== Rattus norvegicus Stard3nl, STARD3 N-terminal like ==

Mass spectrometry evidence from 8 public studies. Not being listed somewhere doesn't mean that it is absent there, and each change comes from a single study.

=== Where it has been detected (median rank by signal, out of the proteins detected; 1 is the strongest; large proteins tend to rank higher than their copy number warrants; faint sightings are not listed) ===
• NR8383 cells [rank 3100 of 6000 (1 study)]
• trigeminal ganglion [rank 3200 of 4800 (1 study)]
• hippocampus [rank 4300 of 8500 (2 studies, 3300 to 5300)]
• cultured neuronal cells [rank 3800 of 6300 (1 study)]
• heart primordium [rank 4400 of 7200 (1 study)]
• INS-1E cells [rank 5800 of 10000 (1 study)]
• primitive heart tube [rank 4900 of 7100 (1 study)]

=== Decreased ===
• 3 days of differentiation vs undifferentiated myoblasts, in membrane-enriched fraction of rat L6 myoblast cell line differentiated into myotubes: 2.3× (n=3)
• 7-day myotubes vs undifferentiated myoblasts, in membrane-enriched fraction of rat L6 myoblast cell line differentiated into myotubes: 3.7× (n=3)

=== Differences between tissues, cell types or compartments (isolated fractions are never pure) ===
• membrane fraction vs total lysate, in Rattus norvegicus INS-1E cells: 1.7× higher (n=3)